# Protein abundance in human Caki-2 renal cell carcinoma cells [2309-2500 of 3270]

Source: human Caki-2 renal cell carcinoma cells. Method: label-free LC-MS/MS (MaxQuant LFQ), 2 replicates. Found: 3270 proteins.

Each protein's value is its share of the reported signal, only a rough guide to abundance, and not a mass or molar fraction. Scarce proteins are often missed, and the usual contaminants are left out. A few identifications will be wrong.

gene	protein	amount (ppm)	seen in
ZC3H11A	Zinc finger CCCH domain-containing protein 11A	13	2/2
TOM1	Target of Myb1 membrane trafficking protein	13	1/2
CDK4	Cyclin-dependent kinase 4	13	1/2
LOXL2	Lysyl oxidase homolog 2	13	2/2
PCLAF	PCNA-associated factor	13	2/2
PDLIM2	PDZ and LIM domain protein 2	13	2/2
LARP4B	La-related protein 4B	13	2/2
LDLR	Low-density lipoprotein receptor	13	1/2
TMCO1	Calcium load-activated calcium channel	13	1/2
RER1	Protein RER1	13	2/2
GATD3	Glutamine amidotransferase-like class 1 domain-containing protein 3, mitochondrial	13	1/2
NUP62	Nuclear pore glycoprotein p62	13	1/2
LAS1L	Ribosomal biogenesis protein LAS1L	13	2/2
IWS1	Protein IWS1 homolog	13	2/2
SLC25A22/SLC25A18	Mitochondrial glutamate carrier 1	13	1/2
UBE3A	Ubiquitin-protein ligase E3A	13	2/2
PIGT	GPI-anchor transamidase component PIGT	13	2/2
FLYWCH2/FLYWCH1	FLYWCH family member 2	13	2/2
HERC4	Probable E3 ubiquitin-protein ligase HERC4	13	2/2
CHMP2A	Charged multivesicular body protein 2a	13	1/2
CTSZ	Cathepsin Z	13	1/2
EIF4E2	Eukaryotic translation initiation factor 4E type 2	13	2/2
CHAF1B	Chromatin assembly factor 1 subunit B	13	2/2
FDFT1	Squalene synthase	13	2/2
CDK2	Cyclin-dependent kinase 2	13	1/2
ZW10	Centromere/kinetochore protein zw10 homolog	13	2/2
RUFY1	RUN and FYVE domain-containing protein 1	13	2/2
PXDN	Peroxidasin homolog	13	2/2
WAC	WW domain-containing adapter protein with coiled-coil	13	2/2
MRPL13	Large ribosomal subunit protein uL13m	13	2/2
PRRC2A	Protein PRRC2A	13	2/2
COIL	Coilin	13	2/2
BICD2/BICD1	Protein bicaudal D homolog 2	13	2/2
HEATR1	HEAT repeat-containing protein 1	13	2/2
MAP2K3	Dual specificity mitogen-activated protein kinase kinase 3	13	2/2
PDCD11	Protein RRP5 homolog	13	2/2
NHERF1	Na(+)/H(+) exchange regulatory cofactor NHE-RF1	12	2/2
KIF4A/KIF4B	Chromosome-associated kinesin KIF4A	12	2/2
NUP188	Nucleoporin NUP188	12	2/2
RBM15	RNA-binding protein 15	12	2/2
EXOSC10	Exosome complex component 10	12	2/2
ARMC6	Armadillo repeat-containing protein 6	12	2/2
TRA2A	Transformer-2 protein homolog alpha	12	1/2
KLC2	Kinesin light chain 2	12	1/2
ABR	Active breakpoint cluster region-related protein	12	2/2
GOLT1B	Vesicle transport protein GOT1B	12	2/2
POLR1A	DNA-directed RNA polymerase I subunit RPA1	12	2/2
NPC2	NPC intracellular cholesterol transporter 2	12	1/2
COA6	Cytochrome c oxidase assembly factor 6 homolog	12	2/2
AMDHD2	N-acetylglucosamine-6-phosphate deacetylase	12	2/2
SLC16A1	Monocarboxylate transporter 1	12	1/2
DPF2/DPF1/DPF3/…	Zinc finger protein ubi-d4	12	1/2
ENSA	Alpha-endosulfine	12	1/2
PPIG	Peptidyl-prolyl cis-trans isomerase G	12	2/2
ARFGEF2	Brefeldin A-inhibited guanine nucleotide-exchange protein 2	12	2/2
NDUFB4	NADH dehydrogenase [ubiquinone] 1 beta subcomplex subunit 4	12	2/2
AAGAB	Alpha- and gamma-adaptin-binding protein p34	12	2/2
NHLRC2	NHL repeat-containing protein 2	12	1/2
BAZ1B	Tyrosine-protein kinase BAZ1B	12	2/2
UBE2V2	Ubiquitin-conjugating enzyme E2 variant 2	12	1/2
ATP6V1H	V-type proton ATPase subunit H	12	2/2
EIF2D	Eukaryotic translation initiation factor 2D	12	2/2
NOP10	H/ACA ribonucleoprotein complex subunit 3	12	2/2
PUS1	Pseudouridylate synthase 1 homolog	12	2/2
TRMT6	tRNA (adenine(58)-N(1))-methyltransferase non-catalytic subunit TRM6	12	1/2
LLPH	Protein LLP homolog	12	1/2
YIPF5	Protein YIPF5	12	2/2
RAB11FIP5	Rab11 family-interacting protein 5	12	2/2
MICOS13	MICOS complex subunit MIC13	12	2/2
UBXN4	UBX domain-containing protein 4	12	2/2
SLC25A12	Electrogenic aspartate/glutamate antiporter SLC25A12, mitochondrial	12	2/2
ZC3HC1	Zinc finger C3HC-type protein 1	12	2/2
SEC16A	Protein transport protein Sec16A	12	2/2
FKBP8	Peptidyl-prolyl cis-trans isomerase FKBP8	12	1/2
RTF1	RNA polymerase-associated protein RTF1 homolog	12	2/2
ELP3	Elongator complex protein 3	12	2/2
SEC62	Translocation protein SEC62	12	1/2
ERC1/ERC2	ELKS/Rab6-interacting/CAST family member 1	11	2/2
MYCBP	c-Myc-binding protein	11	1/2
CDC42EP4	Cdc42 effector protein 4	11	2/2
AGPS	Alkyldihydroxyacetonephosphate synthase, peroxisomal	11	2/2
LSM12	Protein LSM12	11	1/2
PCDH1	Protocadherin-1	11	2/2
THOC3	THO complex subunit 3	11	1/2
RHOT2	Mitochondrial Rho GTPase 2	11	2/2
RPS27L	Ribosomal protein eS27-like	11	1/2
TRMT10C	tRNA methyltransferase 10 homolog C	11	1/2
BRK1	Protein BRICK1	11	1/2
IFIT1	Antiviral innate immune response effector IFIT1	11	2/2
AKT1S1	Proline-rich AKT1 substrate 1	11	1/2
MGLL	Monoglyceride lipase	11	1/2
NAPG	Gamma-soluble NSF attachment protein	11	1/2
NELFA	Negative elongation factor A	11	2/2
CAMK2G	Calcium/calmodulin-dependent protein kinase type II subunit gamma	11	2/2
ELOVL1	Very long chain fatty acid elongase 1	11	2/2
AP3S1	AP-3 complex subunit sigma-1	11	2/2
EXOSC4	Exosome complex component RRP41	11	1/2
PDXP	Chronophin	11	2/2
NDUFA2	NADH dehydrogenase [ubiquinone] 1 alpha subcomplex subunit 2	11	2/2
ZC3H7B	Zinc finger CCCH domain-containing protein 7B	11	2/2
OSBP/OSBP2	Oxysterol-binding protein 1	11	1/2
YTHDF1	YTH domain-containing family protein 1	11	2/2
TRUB1	Pseudouridylate synthase TRUB1	11	1/2
MRPL43	Large ribosomal subunit protein mL43	11	1/2
EHBP1L1	EH domain-binding protein 1-like protein 1	11	2/2
PSMF1	Proteasome inhibitor PI31 subunit	11	1/2
CCDC47	PAT complex subunit CCDC47	11	1/2
GALNT7	N-acetylgalactosaminyltransferase 7	11	2/2
DHX36	ATP-dependent DNA/RNA helicase DHX36	11	2/2
SLC29A1	Equilibrative nucleoside transporter 1	11	2/2
ARRB1	Beta-arrestin-1	11	1/2
RANBP3	Ran-binding protein 3	11	1/2
SCCPDH	Saccharopine dehydrogenase-like oxidoreductase	11	2/2
ITGA6	Integrin alpha-6	11	2/2
STXBP2	Syntaxin-binding protein 2	11	2/2
AKAP8	A-kinase anchor protein 8	11	1/2
TIMM13	Mitochondrial import inner membrane translocase subunit Tim13	11	1/2
DNAJC13	DnaJ homolog subfamily C member 13	11	1/2
MIEN1	Migration and invasion enhancer 1	11	1/2
RBM10	RNA-binding protein 10	11	1/2
CST3	Cystatin-C	11	2/2
ZNF330	Zinc finger protein 330	11	2/2
PUM3	Pumilio homolog 3	11	1/2
IRF2BPL	Probable E3 ubiquitin-protein ligase IRF2BPL	11	2/2
MPRIP	Myosin phosphatase Rho-interacting protein	11	1/2
OPTN	Optineurin	11	2/2
DPYSL5	Dihydropyrimidinase-related protein 5	11	1/2
PPP4C	Serine/threonine-protein phosphatase 4 catalytic subunit	11	1/2
MAVS	Mitochondrial antiviral-signaling protein	11	2/2
MRPL47	Large ribosomal subunit protein uL29m	11	1/2
PEG10	Retrotransposon-derived protein PEG10	11	2/2
EGLN1/EGLN3	Egl nine homolog 1	11	2/2
CENPF	Centromere protein F	11	2/2
PUM1	Pumilio homolog 1	11	2/2
VAMP7	Vesicle-associated membrane protein 7	10	2/2
TFCP2	Alpha-globin transcription factor CP2	10	1/2
TRAPPC3	Trafficking protein particle complex subunit 3	10	1/2
QNG1	Queuosine 5'-phosphate N-glycosylase/hydrolase	10	1/2
THUMPD3	tRNA (guanine(6)-N(2))-methyltransferase THUMP3	10	2/2
MRPS18B	Small ribosomal subunit protein mS40	10	1/2
PUS7	Pseudouridylate synthase 7 homolog	10	2/2
ARIH1	E3 ubiquitin-protein ligase ARIH1	10	1/2
TSG101	Tumor susceptibility gene 101 protein	10	1/2
PPP2R5E/PPP2R5B	Serine/threonine-protein phosphatase 2A 56 kDa regulatory subunit epsilon isoform	10	2/2
OSBPL3	Oxysterol-binding protein-related protein 3	10	2/2
CDKN2AIP	CDKN2A-interacting protein	10	2/2
EXOSC9	Exosome complex component RRP45	10	2/2
NSUN5/NSUN5P2/NSUN5P1	28S rRNA (cytosine-C(5))-methyltransferase	10	2/2
DNAAF10	Dynein axonemal assembly factor 10	10	2/2
YARS2	Tyrosine--tRNA ligase, mitochondrial	10	1/2
RPL7L1	Ribosomal protein uL30-like	10	1/2
UTP4	U3 small nucleolar RNA-associated protein 4 homolog	10	1/2
PPAN	Suppressor of SWI4 1 homolog	10	2/2
SP1	Transcription factor Sp1	10	2/2
BRCC3	Lys-63-specific deubiquitinase BRCC36	10	1/2
SYNM	Synemin	10	1/2
APIP	Methylthioribulose-1-phosphate dehydratase	10	2/2
PPM1F	Protein phosphatase 1F	10	2/2
VCPIP1	Deubiquitinating protein VCPIP1	10	2/2
GOSR2	Golgi SNAP receptor complex member 2	10	2/2
NFKB1	Nuclear factor NF-kappa-B p105 subunit	10	1/2
AGR2/AGR3	Anterior gradient protein 2 homolog	10	1/2
BAIAP2L1	BAR/IMD domain-containing adapter protein 2-like 1	10	1/2
RRAD/REM1/REM2	GTP-binding protein RAD	10	1/2
NCSTN	Nicastrin	10	1/2
RAD50	DNA repair protein RAD50	10	2/2
COL1A1	Collagen alpha-1(I) chain	9.9	2/2
ARFGAP2	ADP-ribosylation factor GTPase-activating protein 2	9.9	2/2
UBXN1	UBX domain-containing protein 1	9.9	1/2
WDR75	WD repeat-containing protein 75	9.9	1/2
C8orf82	UPF0598 protein C8orf82	9.9	2/2
NUP107	Nuclear pore complex protein Nup107	9.9	1/2
DDX24	ATP-dependent RNA helicase DDX24	9.9	2/2
UBASH3B	Ubiquitin-associated and SH3 domain-containing protein B	9.9	1/2
AP1S1	AP-1 complex subunit sigma-1A	9.9	2/2
APOO	MICOS complex subunit MIC26	9.9	2/2
ANKRD39	Ankyrin repeat domain-containing protein 39	9.9	2/2
SLC25A4	ADP/ATP translocase 1	9.9	2/2
LRATD2	Protein LRATD2	9.8	1/2
DNM1	Dynamin-1	9.8	2/2
IGFBP2	Insulin-like growth factor-binding protein 2	9.8	1/2
APOBEC3C	DNA dC->dU-editing enzyme APOBEC-3C	9.8	1/2
PM20D2	Xaa-Arg dipeptidase	9.7	1/2
DDAH2	Putative hydrolase DDAH2	9.7	1/2
SLC4A2/SLC4A3	Anion exchange protein 2	9.6	2/2
CALD1	Caldesmon	9.6	2/2
NDUFA9	NADH dehydrogenase [ubiquinone] 1 alpha subcomplex subunit 9, mitochondrial	9.6	1/2
TRIP12	E3 ubiquitin-protein ligase TRIP12	9.5	2/2
CCDC50	Coiled-coil domain-containing protein 50	9.5	1/2
PDS5B	Sister chromatid cohesion protein PDS5 homolog B	9.5	2/2
WDR11	WD repeat-containing protein 11	9.5	2/2
RRM1	Ribonucleoside-diphosphate reductase large subunit	9.4	2/2